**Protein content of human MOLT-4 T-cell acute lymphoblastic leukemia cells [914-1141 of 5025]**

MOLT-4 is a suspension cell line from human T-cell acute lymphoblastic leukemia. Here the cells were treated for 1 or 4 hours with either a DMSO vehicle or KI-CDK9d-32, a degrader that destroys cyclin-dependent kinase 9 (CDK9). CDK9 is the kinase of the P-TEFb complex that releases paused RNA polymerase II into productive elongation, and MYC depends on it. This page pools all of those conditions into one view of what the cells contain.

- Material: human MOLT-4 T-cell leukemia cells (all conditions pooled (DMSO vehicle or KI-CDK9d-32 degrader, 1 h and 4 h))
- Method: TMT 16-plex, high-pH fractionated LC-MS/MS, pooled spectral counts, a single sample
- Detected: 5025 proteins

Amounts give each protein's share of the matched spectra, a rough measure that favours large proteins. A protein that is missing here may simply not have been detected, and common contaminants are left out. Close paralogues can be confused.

- MGA – MAX gene-associated protein | 300 ppm
- GFM1 – Elongation factor G, mitochondrial | 300 ppm
- RAVER1 – Ribonucleoprotein PTB-binding 1 | 300 ppm
- RCC1 – Regulator of chromosome condensation | 300 ppm
- RPL28 – Large ribosomal subunit protein eL28 | 300 ppm
- RPL31 – Large ribosomal subunit protein eL31 | 300 ppm
- AGPS – Alkyldihydroxyacetonephosphate synthase, peroxisomal | 300 ppm
- GALNT2 – Polypeptide N-acetylgalactosaminyltransferase 2 | 300 ppm
- UMPS – Uridine 5'-monophosphate synthase | 300 ppm
- CNBP – CCHC-type zinc finger nucleic acid binding protein | 300 ppm
- ELAC2 – Zinc phosphodiesterase ELAC protein 2 | 300 ppm
- NCKAP1L – Nck-associated protein 1-like | 290 ppm
- SRSF4 – Serine/arginine-rich splicing factor 4 | 290 ppm
- COPS4 – COP9 signalosome complex subunit 4 | 290 ppm
- ELMO1 – Engulfment and cell motility protein 1 | 290 ppm
- TRIM24 – Transcription intermediary factor 1-alpha | 290 ppm
- ZC3H15 – Zinc finger CCCH domain-containing protein 15 | 290 ppm
- GRIPAP1 – GRIP1-associated protein 1 | 290 ppm
- H2BC26 – Histone H2B type 3-B | 290 ppm
- RPL22 – Large ribosomal subunit protein eL22 | 290 ppm
- RPL27 – Large ribosomal subunit protein eL27 | 290 ppm
- PSMB6 – Proteasome subunit beta type-6 | 290 ppm
- ARHGEF1 – Rho guanine nucleotide exchange factor 1 | 290 ppm
- NUP155 – Nuclear pore complex protein Nup155 | 290 ppm
- PMPCB – Mitochondrial-processing peptidase subunit beta | 290 ppm
- ACTL6A – Actin-like protein 6A | 290 ppm
- CSTF2T – Cleavage stimulation factor subunit 2 tau variant | 290 ppm
- MAT2B – Methionine adenosyltransferase 2 subunit beta | 290 ppm
- MAPK14 – Mitogen-activated protein kinase 14 | 290 ppm
- IKZF1 – DNA-binding protein Ikaros | 290 ppm
- SLC3A2 – Amino acid transporter heavy chain SLC3A2 | 290 ppm
- DNTT – DNA nucleotidylexotransferase | 290 ppm
- COPS3 – COP9 signalosome complex subunit 3 | 290 ppm
- AKAP8L – A-kinase anchor protein 8-like | 290 ppm
- NELFE – Negative elongation factor E | 290 ppm
- APBB1IP – Amyloid beta A4 precursor protein-binding family B member 1-interacting protein | 290 ppm
- MYL12B – Myosin regulatory light chain 12B | 290 ppm
- CDC73 – Parafibromin | 290 ppm
- TSNAX – Translin-associated protein X | 290 ppm
- TXNL1 – Thioredoxin-like protein 1 | 290 ppm
- DLST – Dihydrolipoyllysine-residue succinyltransferase component of 2-oxoglutarate dehydrogenase complex, mitochondrial | 290 ppm
- SCP2 – Sterol carrier protein 2 | 290 ppm
- SEC23B – Protein transport protein Sec23B | 290 ppm
- RPL17 – Large ribosomal subunit protein uL22 | 290 ppm
- TRIM25 – E3 ubiquitin/ISG15 ligase TRIM25 | 280 ppm
- ETFA – Electron transfer flavoprotein subunit alpha, mitochondrial | 280 ppm
- MAP4K4 – Mitogen-activated protein kinase kinase kinase kinase 4 | 280 ppm
- RBM12 – RNA-binding protein 12 | 280 ppm
- TBCB – Tubulin-folding cofactor B | 280 ppm
- EIF3F – Eukaryotic translation initiation factor 3 subunit F | 280 ppm
- NAA10 – N-alpha-acetyltransferase 10 | 280 ppm
- PPP1R12A – Protein phosphatase 1 regulatory subunit 12A | 280 ppm
- AGL – Glycogen debranching enzyme | 280 ppm
- PTPN11 – Tyrosine-protein phosphatase non-receptor type 11 | 280 ppm
- MBD3 – Methyl-CpG-binding domain protein 3 | 280 ppm
- KIFC1 – Kinesin-like protein KIFC1 | 280 ppm
- BAG6 – Large proline-rich protein BAG6 | 280 ppm
- TPX2 – Targeting protein for Xklp2 | 280 ppm
- FAM98B – Protein FAM98B | 280 ppm
- GSTO1 – Glutathione S-transferase omega-1 | 280 ppm
- HDGF – Hepatoma-derived growth factor | 280 ppm
- PGLS – 6-phosphogluconolactonase | 280 ppm
- PRMT5 – Protein arginine N-methyltransferase 5 | 280 ppm
- RO60 – RNA-binding protein RO60 | 270 ppm
- SCAF4 – SR-related and CTD-associated factor 4 | 270 ppm
- ESYT2 – Extended synaptotagmin-2 | 270 ppm
- NOMO3 – BOS complex subunit NOMO3 | 270 ppm
- SUCLG2 – Succinate--CoA ligase [GDP-forming] subunit beta, mitochondrial | 270 ppm
- RBM22 – Pre-mRNA-splicing factor RBM22 | 270 ppm
- TBL1XR1 – F-box-like/WD repeat-containing protein TBL1XR1 | 270 ppm
- GNL1 – Guanine nucleotide-binding protein-like 1 | 270 ppm
- HK1 – Hexokinase-1 | 270 ppm
- NUFIP2 – FMR1-interacting protein NUFIP2 | 270 ppm
- OTUB1 – Ubiquitin thioesterase OTUB1 | 270 ppm
- CUL3 – Cullin-3 | 270 ppm
- FIP1L1 – Pre-mRNA 3'-end-processing factor FIP1 | 270 ppm
- IPO7 – Importin-7 | 270 ppm
- FAM136A – Protein FAM136A | 270 ppm
- PSMB1 – Proteasome subunit beta type-1 | 270 ppm
- RPL27A – Large ribosomal subunit protein uL15 | 270 ppm
- EIF3J – Eukaryotic translation initiation factor 3 subunit J | 270 ppm
- PALM2AKAP2 – PALM2-AKAP2 fusion protein | 270 ppm
- COPE – Coatomer subunit epsilon | 270 ppm
- MRE11 – Double-strand break repair protein MRE11 | 270 ppm
- ANXA6 – Annexin A6 | 270 ppm
- ACSL4 – Long-chain-fatty-acid--CoA ligase 4 | 270 ppm
- SMCHD1 – Structural maintenance of chromosomes flexible hinge domain-containing protein 1 | 270 ppm
- CAPN1 – Calpain-1 catalytic subunit | 270 ppm
- PPP2R2A – Serine/threonine-protein phosphatase 2A 55 kDa regulatory subunit B alpha isoform | 270 ppm
- CEP131 – Centrosomal protein of 131 kDa | 270 ppm
- PSMB8 – Proteasome subunit beta type-8 | 270 ppm
- SNRPG – Small nuclear ribonucleoprotein G | 270 ppm
- PTGES3 – Prostaglandin E synthase 3 | 270 ppm
- CLIC4 – Chloride intracellular channel protein 4 | 270 ppm
- DDX6 – Probable ATP-dependent RNA helicase DDX6 | 270 ppm
- SNRPF – Small nuclear ribonucleoprotein F | 270 ppm
- RBM28 – RNA-binding protein 28 | 270 ppm
- SPEN – Msx2-interacting protein | 270 ppm
- SGTA – Small glutamine-rich tetratricopeptide repeat-containing protein alpha | 270 ppm
- SNRPB – Small nuclear ribonucleoprotein-associated proteins B and B' | 270 ppm
- RBM3 – RNA-binding protein 3 | 270 ppm
- NOP56 – Nucleolar protein 56 | 270 ppm
- IGF2BP3 – Insulin-like growth factor 2 mRNA-binding protein 3 | 270 ppm
- SRM – Spermidine synthase | 270 ppm
- SAR1A – Small COPII coat GTPase SAR1A | 270 ppm
- LARP7 – La-related protein 7 | 270 ppm
- NUDT5 – ADP-sugar pyrophosphatase | 270 ppm
- TPM3 – Tropomyosin alpha-3 chain | 270 ppm
- ATXN10 – Ataxin-10 | 260 ppm
- APPL1 – DCC-interacting protein 13-alpha | 260 ppm
- PLRG1 – Pleiotropic regulator 1 | 260 ppm
- RPL32 – Large ribosomal subunit protein eL32 | 260 ppm
- RTF1 – RNA polymerase-associated protein RTF1 homolog | 260 ppm
- UNC13D – Protein unc-13 homolog D | 260 ppm
- WBP11 – WW domain-binding protein 11 | 260 ppm
- OSBPL8 – Oxysterol-binding protein-related protein 8 | 260 ppm
- ARHGEF6 – Rho guanine nucleotide exchange factor 6 | 260 ppm
- RAB1A – Ras-related protein Rab-1A | 260 ppm
- CUL2 – Cullin-2 | 260 ppm
- ARPC1B – Actin-related protein 2/3 complex subunit 1B | 260 ppm
- SEPHS1 – Selenide, water dikinase 1 | 260 ppm
- POLD2 – DNA polymerase delta subunit 2 | 260 ppm
- GOLGB1 – Golgin subfamily B member 1 | 260 ppm
- SMARCD1 – SWI/SNF-related matrix-associated actin-dependent regulator of chromatin subfamily D member 1 | 260 ppm
- TRA2A – Transformer-2 protein homolog alpha | 260 ppm
- HOOK3 – Protein Hook homolog 3 | 260 ppm
- MCMBP – Mini-chromosome maintenance complex-binding protein | 260 ppm
- STAU2 – Double-stranded RNA-binding protein Staufen homolog 2 | 260 ppm
- WDR82 – WD repeat-containing protein 82 | 260 ppm
- UBAP2 – Ubiquitin-associated protein 2 | 260 ppm
- FYB1 – FYN-binding protein 1 | 260 ppm
- RRP1B – Ribosomal RNA processing protein 1 homolog B | 260 ppm
- MANF – Mesencephalic astrocyte-derived neurotrophic factor | 260 ppm
- TXNDC5 – Thioredoxin domain-containing protein 5 | 260 ppm
- THYN1 – Thymocyte nuclear protein 1 | 260 ppm
- RPRD1B – Regulation of nuclear pre-mRNA domain-containing protein 1B | 260 ppm
- RBBP6 – E3 ubiquitin-protein ligase RBBP6 | 260 ppm
- RCSD1 – CapZ-interacting protein | 260 ppm
- VAPA – Vesicle-associated membrane protein-associated protein A | 250 ppm
- COX4I1 – Cytochrome c oxidase subunit 4 isoform 1, mitochondrial | 250 ppm
- AFG3L2 – Mitochondrial inner membrane m-AAA protease component AFG3L2 | 250 ppm
- WDR33 – pre-mRNA 3' end processing protein WDR33 | 250 ppm
- SCAF11 – Protein SCAF11 | 250 ppm
- CHAF1A – Chromatin assembly factor 1 subunit A | 250 ppm
- XRCC1 – DNA repair protein XRCC1 | 250 ppm
- HGS – Hepatocyte growth factor-regulated tyrosine kinase substrate | 250 ppm
- ANKRD17 – Ankyrin repeat domain-containing protein 17 | 250 ppm
- PEPD – Xaa-Pro dipeptidase | 250 ppm
- TFAM – Transcription factor A, mitochondrial | 250 ppm
- OGT – UDP-N-acetylglucosamine--peptide N-acetylglucosaminyltransferase 110 kDa subunit | 250 ppm
- UBTF – Nucleolar transcription factor 1 | 250 ppm
- CPSF7 – Cleavage and polyadenylation specificity factor subunit 7 | 250 ppm
- RTF2 – Replication termination factor 2 | 250 ppm
- HMGN5 – High mobility group nucleosome-binding domain-containing protein 5 | 250 ppm
- SRSF5 – Serine/arginine-rich splicing factor 5 | 250 ppm
- SLK – STE20-like serine/threonine-protein kinase | 250 ppm
- ERH – Enhancer of rudimentary homolog | 250 ppm
- HMGN2 – Non-histone chromosomal protein HMG-17 | 250 ppm
- SRPRA – Signal recognition particle receptor subunit alpha | 250 ppm
- TNPO3 – Transportin-3 | 250 ppm
- SFXN1 – Sideroflexin-1 | 250 ppm
- ITGB1 – Integrin beta-1 | 250 ppm
- PFDN5 – Prefoldin subunit 5 | 250 ppm
- DYNC1I2 – Cytoplasmic dynein 1 intermediate chain 2 | 250 ppm
- RPL19 – Large ribosomal subunit protein eL19 | 250 ppm
- CHMP4B – Charged multivesicular body protein 4b | 250 ppm
- ADK – Adenosine kinase | 250 ppm
- SASH3 – SAM and SH3 domain-containing protein 3 | 250 ppm
- AKAP8 – A-kinase anchor protein 8 | 250 ppm
- RAP1B – Ras-related protein Rap-1b | 250 ppm
- STAT1 – Signal transducer and activator of transcription 1-alpha/beta | 250 ppm
- EWSR1 – RNA-binding protein EWS | 250 ppm
- RAB2A – Ras-related protein Rab-2A | 250 ppm
- PGAM5 – Serine/threonine-protein phosphatase PGAM5, mitochondrial | 250 ppm
- WARS1 – Tryptophan--tRNA ligase, cytoplasmic | 250 ppm
- GMDS – GDP-mannose 4,6 dehydratase | 250 ppm
- CHAF1B – Chromatin assembly factor 1 subunit B | 250 ppm
- GPKOW – G-patch domain and KOW motifs-containing protein | 250 ppm
- SH3GLB2 – Endophilin-B2 | 250 ppm
- MZB1 – Marginal zone B- and B1-cell-specific protein | 250 ppm
- PCMT1 – Protein-L-isoaspartate(D-aspartate) O-methyltransferase | 250 ppm
- DOCK8 – Dedicator of cytokinesis protein 8 | 250 ppm
- CTR9 – RNA polymerase-associated protein CTR9 homolog | 250 ppm
- CEP170 – Centrosomal protein of 170 kDa | 250 ppm
- KPNA6 – Importin subunit alpha-7 | 250 ppm
- DDI2 – Protein DDI1 homolog 2 | 250 ppm
- GCDH – Glutaryl-CoA dehydrogenase, mitochondrial | 250 ppm
- FKBP8 – Peptidyl-prolyl cis-trans isomerase FKBP8 | 250 ppm
- CASP2 – Caspase-2 | 250 ppm
- RCN2 – Reticulocalbin-2 | 250 ppm
- UFL1 – E3 UFM1-protein ligase 1 | 250 ppm
- ELOB – Elongin-B | 250 ppm
- ERBIN – Erbin | 250 ppm
- GSTM1 – Glutathione S-transferase Mu 1 | 240 ppm
- PRDX6 – Peroxiredoxin-6 | 240 ppm
- DHX38 – Pre-mRNA-splicing factor ATP-dependent RNA helicase PRP16 | 240 ppm
- TACC3 – Transforming acidic coiled-coil-containing protein 3 | 240 ppm
- RSU1 – Ras suppressor protein 1 | 240 ppm
- NCBP1 – Nuclear cap-binding protein subunit 1 | 240 ppm
- VPS4B – Vacuolar protein sorting-associated protein 4B | 240 ppm
- NRDC – Nardilysin | 240 ppm
- ARHGAP4 – Rho GTPase-activating protein 4 | 240 ppm
- PKN1 – Serine/threonine-protein kinase N1 | 240 ppm
- RPL26L1 – Ribosomal protein uL24-like | 240 ppm
- TRIR – Telomerase RNA component interacting RNase | 240 ppm
- SCCPDH – Saccharopine dehydrogenase-like oxidoreductase | 240 ppm
- PRDX5 – Peroxiredoxin-5, mitochondrial | 240 ppm
- RAB11B – Ras-related protein Rab-11B | 240 ppm
- ZC3H4 – Zinc finger CCCH domain-containing protein 4 | 240 ppm
- ALDH9A1 – 4-trimethylaminobutyraldehyde dehydrogenase | 240 ppm
- SRSF11 – Serine/arginine-rich splicing factor 11 | 240 ppm
- HMGA1 – High mobility group protein HMG-I/HMG-Y | 240 ppm
- SNX1 – Sorting nexin-1 | 240 ppm
- GRPEL1 – GrpE protein homolog 1, mitochondrial | 240 ppm
- RAD23B – UV excision repair protein RAD23 homolog B | 240 ppm
- GTF2F1 – General transcription factor IIF subunit 1 | 240 ppm
- PSMB3 – Proteasome subunit beta type-3 | 240 ppm
- GATD3B – Glutamine amidotransferase-like class 1 domain-containing protein 3B, mitochondrial | 240 ppm
- NCBP2 – Nuclear cap-binding protein subunit 2 | 240 ppm
- DNAJC2 – DnaJ homolog subfamily C member 2 | 240 ppm
- GOLGA2 – Golgin subfamily A member 2 | 240 ppm
- SEC23IP – SEC23-interacting protein | 240 ppm
- ATP5PB – ATP synthase peripheral stalk subunit b, mitochondrial | 240 ppm
- SMS – Spermine synthase | 240 ppm
- BDH2 – Dehydrogenase/reductase SDR family member 6 | 240 ppm
- RNF114 – E3 ubiquitin-protein ligase RNF114 | 240 ppm
- SRSF6 – Serine/arginine-rich splicing factor 6 | 240 ppm
- BPNT1 – 3'(2'),5'-bisphosphate nucleotidase 1 | 240 ppm